# Mus musculus Q9CYS6 (Uncharacterized protein C2orf72 homolog)

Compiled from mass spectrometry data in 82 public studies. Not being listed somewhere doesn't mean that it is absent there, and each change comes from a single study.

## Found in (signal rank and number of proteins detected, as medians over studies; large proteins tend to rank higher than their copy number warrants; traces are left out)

hippocampal neurons: rank 1500 of 8000 (1 study)
hepatocytes: rank 1700 of 6600 (3 studies, 1100 to 3700)
primary hepatocytes: rank 1700 of 4900 (2 studies, 1500 to 1900)
neural stem cells: rank 1000 of 1500 (1 study)
liver: rank 1900 of 5200 (48 studies, middle half 1500 to 2600)
cortical cultures: rank 1700 of 4200 (1 study)
cortical cultures (Mus musculus with Human alphaherpesvirus 1): rank 1800 of 4100 (1 study)
astrocytes: rank 2400 of 6800 (2 studies, 1000 to 3800)
liver-recruited macrophages: rank 2000 of 4600 (1 study)
distal colon: rank 3100 of 6000 (1 study)
hippocampus: rank 3500 of 6700 (6 studies, 2400 to 4200)
nucleus accumbens: rank 3200 of 5400 (1 study)
intestine: rank 4000 of 7800 (2 studies, 3400 to 4500)
hypothalamus: rank 3800 of 7100 (2 studies, 3300 to 4400)
proximal colon: rank 3500 of 5900 (1 study)
brain: rank 4000 of 6700 (11 studies, middle half 3600 to 4800)
intestinal epithelial cells: rank 4200 of 7300 (1 study)
cerebellum: rank 3800 of 6000 (2 studies, 3600 to 4000)
cortical neurons: rank 4000 of 6500 (2 studies, 3900 to 4200)
spinal cord stem cell cultures: rank 4400 of 7700 (1 study)
cortex: rank 4100 of 6700 (1 study)
cerebral cortex: rank 4500 of 7100 (4 studies, 3500 to 5100)
prefrontal cortex: rank 4200 of 6200 (1 study)
large intestine: rank 4700 of 7300 (1 study)
thalamus: rank 5100 of 8800 (1 study)
colon: rank 6100 of 8800 (1 study)
kidney: rank 7300 of 11000 (1 study)

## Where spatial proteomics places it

plasma membrane: liver

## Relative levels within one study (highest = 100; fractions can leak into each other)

liver 100, brain 58, kidney 35
liver 100, brain 46, large intestine 28, stomach 20

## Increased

lysolecithin lesion at 14 dpi vs no injection, in corpus callosum of mice: 1.8× (n=5)
p62 T352A knock-in vs p62 wild type, both with hepatocyte Atg7 knockout, in cytoplasmic fraction of livers from 3-month-old C57BL/6 mice: 2×

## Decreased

IMT vs vehicle, both on a chow diet, in ultrapure mitochondria isolated from liver of adult male C57BL/6N mice on a chow diet: 1.9× (n=3)
liver-specific Lonp1 knockout vs wild type, in liver of mice: 2× (n=3)
hepatocyte-specific Atg7 knockout vs control, in cytoplasmic fraction of livers from 3-month-old C57BL/6 mice: 1.8×

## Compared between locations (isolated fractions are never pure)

liver vs brain, in Mus musculus: 1.7× higher (n=2)